== PA3119 – Methyltransferase type 11 domain-containing protein in Pseudomonas aeruginosa ==

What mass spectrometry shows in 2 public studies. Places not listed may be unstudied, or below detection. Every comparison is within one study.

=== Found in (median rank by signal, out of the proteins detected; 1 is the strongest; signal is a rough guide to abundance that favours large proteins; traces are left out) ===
- cultured cells (Pseudomonas aeruginosa with Pseudomonas phage WCHPA-P1) | no. 2100 of 3400 (1 study)

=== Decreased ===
- Pseudomonas aeruginosa cultured in LB medium to early stationary phase | oxaborole-resistant mutant 10 vs wild type | 1.6-fold (n=4)
- Pseudomonas aeruginosa cultured in LB medium to early stationary phase | oxaborole-resistant mutant 11 vs wild type | 2.2-fold (n=4)